Title: rlmH (Ribosomal RNA large subunit methyltransferase H), Pseudomonas putida

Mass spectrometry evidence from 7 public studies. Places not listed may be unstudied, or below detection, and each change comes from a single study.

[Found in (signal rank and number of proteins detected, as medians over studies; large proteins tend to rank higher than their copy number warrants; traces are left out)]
• cultured cells | no. 1500 of 2600 (4 studies, 1500 to 1800)

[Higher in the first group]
• p-coumarate added to D-alanine and L-malate vs D-alanine and L-malate alone — engineered Pseudomonas putida KT2440 strain grown in M9 minimal medium — 1.9-fold (n=3)

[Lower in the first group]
• L-malate added to D-alanine vs D-alanine alone — engineered Pseudomonas putida KT2440 strain grown in M9 minimal medium — 2.3-fold (n=3)
• acetate vs glucose as carbon source — Pseudomonas putida KT2440 wild-type strain cultures — quantified only in WT glucose (n=3)
• glucose with acetate vs glucose alone — Pseudomonas putida KT2440 wild-type strain cultures — 4.8-fold (n=3)
• 48 h vs 8 h in deepwell plates — Pseudomonas putida KT2440 engineered strain 2595 — 3.7-fold (n=3)